# Aldehyde dehydrogenase 18 family member A1 (ALDH18A1), Chlorocebus sabaeus

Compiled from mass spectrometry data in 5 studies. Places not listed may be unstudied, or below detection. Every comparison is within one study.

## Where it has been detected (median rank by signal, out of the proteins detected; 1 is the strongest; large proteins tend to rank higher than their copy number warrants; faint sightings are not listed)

• Vero E6 cells (Chlorocebus sabaeus with Severe acute respiratory syndrome coronavirus 2); rank 1100 of 4300 (4 studies, 550 to 2800)
• COS-7 cells; rank 1700 of 7900 (1 study)
• Vero E6 cells; rank 2000 of 5100 (2 studies, 1100 to 2800)